## OTU deubiquitinase, ubiquitin aldehyde binding 1 (OTUB1), Canis lupus [F1PIA2]

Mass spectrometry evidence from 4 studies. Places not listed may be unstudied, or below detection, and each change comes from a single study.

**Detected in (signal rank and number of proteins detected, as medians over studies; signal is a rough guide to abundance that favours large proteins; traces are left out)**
  mammary tumor: rank 500 of 2000 (1 study)
  endothelial colony-forming cells: rank 1200 of 7200 (1 study)

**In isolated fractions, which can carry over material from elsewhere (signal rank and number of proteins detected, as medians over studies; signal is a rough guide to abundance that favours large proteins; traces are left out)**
  proximal colon, mucus: rank 790 of 3200 (1 study)
  distal colon, mucus: rank 920 of 3600 (1 study)
  ileum, mucus: rank 920 of 3100 (1 study)
  jejunum, mucus: rank 1000 of 3500 (1 study)

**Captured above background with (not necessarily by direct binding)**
  streptavidin pull-downs of APEX2 proximity-labelled proteins from MDCK-II cells | Pals1-APEX2-EGFP with H2O2 (0 min) vs no-peroxide control | 15x (n=3)